# SM 43:2;O2

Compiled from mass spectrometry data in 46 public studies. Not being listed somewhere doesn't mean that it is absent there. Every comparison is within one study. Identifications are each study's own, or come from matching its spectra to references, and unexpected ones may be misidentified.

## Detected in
blood plasma (Homo sapiens): 6 studies
bone marrow-derived macrophages (Mus musculus): 3 studies
blood plasma (Mus musculus): 3 studies
blood plasma (Rattus norvegicus): 3 studies
blood serum (Homo sapiens): 2 studies
left ventricle (Homo sapiens): 2 studies
liver (Mus musculus): 2 studies
heart (Mus musculus): 2 studies
medulla (Mus musculus): 2 studies
pons (Mus musculus): 2 studies
thalamus (Mus musculus): 2 studies
cerebral cortex (Mus musculus): 2 studies
blood plasma (Bos taurus): 1 study
follicular fluid (Bos taurus): 1 study
duodenum (Canis lupus familiaris): 1 study
ileum (Canis lupus familiaris): 1 study
skeletal muscle (Danio rerio): 1 study
urine (Homo sapiens): 1 study
K562 cells (Homo sapiens): 1 study
subcutaneous adipose tissue (Homo sapiens): 1 study
visceral adipose tissue (Homo sapiens): 1 study
liver (Homo sapiens): 1 study
22Rv1 cells (Homo sapiens): 1 study
superior frontal white matter (Homo sapiens): 1 study
superior parietal grey matter (Homo sapiens): 1 study
superior parietal white matter (Homo sapiens): 1 study
aortic valve (Homo sapiens): 1 study
MIA PaCa-2 cells (Homo sapiens): 1 study
blood (Homo sapiens): 1 study
HT-1080 cells (Homo sapiens): 1 study
adrenal gland (Mus musculus): 1 study
brown adipose tissue (Mus musculus): 1 study
small intestine (Mus musculus): 1 study
cerebellum (Mus musculus): 1 study
hippocampus (Mus musculus): 1 study
hypothalamus (Mus musculus): 1 study
midbrain (Mus musculus): 1 study
olfactory bulb (Mus musculus): 1 study
basal ganglia (Mus musculus): 1 study
ear skin (Mus musculus): 1 study
lung airways (Mus musculus): 1 study
inguinal adipose tissue (Mus musculus): 1 study
perigonadal adipose tissue (Mus musculus): 1 study
heart ventricle (Mus musculus): 1 study
liver tumor (Mus musculus): 1 study
CD8+ T cells (Mus musculus): 1 study
mPDAC1 cells (Mus musculus): 1 study
pancreatic cancer cells (Mus musculus): 1 study
blood serum (Rattus norvegicus): 1 study
hippocampus (Rattus norvegicus): 1 study
heart (Rattus norvegicus): 1 study
lung (Rattus norvegicus): 1 study
liver (Rattus norvegicus): 1 study

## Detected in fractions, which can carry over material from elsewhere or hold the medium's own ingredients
blood plasma, HDL (Homo sapiens): 1 study
skeletal muscle, mitochondria (Homo sapiens): 1 study
heart, mitochondria (Mus musculus): 1 study

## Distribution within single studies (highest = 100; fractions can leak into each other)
Mus musculus: pons 100, medulla 100, thalamus 86, midbrain 61, down to hippocampus 18

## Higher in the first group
tricuspid aortic valve tissue from female patients with fibro-calcific aortic valve disease | fibrotic vs mildly diseased section | 3.1× (n=6)
tricuspid aortic valve tissue from female patients with fibro-calcific aortic valve disease | calcific vs mildly diseased section | 3.3× (n=6)
tricuspid aortic valve tissue from male patients with fibro-calcific aortic valve disease | calcific vs mildly diseased section | 1.7× (n=8)
bicuspid aortic valve tissue from male patients with fibro-calcific aortic valve disease | calcific vs mildly diseased section | 2.3× (n=4)
blood plasma of adult male FVB/N mice | swim training (4 weeks) vs non-swimming | 2.2× (n=6)
bone marrow-derived macrophages from mice | LPS plus IFNγ vs untreated | 1.6× (n=4)
activated OT-I CD8+ T cells from mice expanded in culture | phosphoethanolamine (1 day) vs control medium | 1.6× (n=5)
activated OT-I CD8+ T cells from mice expanded in culture | phosphoethanolamine (3 days) vs control medium | 1.7× (n=5)
activated OT-I CD8+ T cells from mice expanded in culture | phosphoethanolamine (5 days) vs control medium | 2× (n=5)
ventricles of 26-week-old male mice | dilated cardiomyopathy vs non-transgenic, both on standard chow | 1.5× (n=7)

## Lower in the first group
blood plasma of B16F10 melanoma-bearing C57BL/6 mice | SCD inhibitor CAY10566 vs vehicle, both on low oleic acid diet | 2.8× (n=6)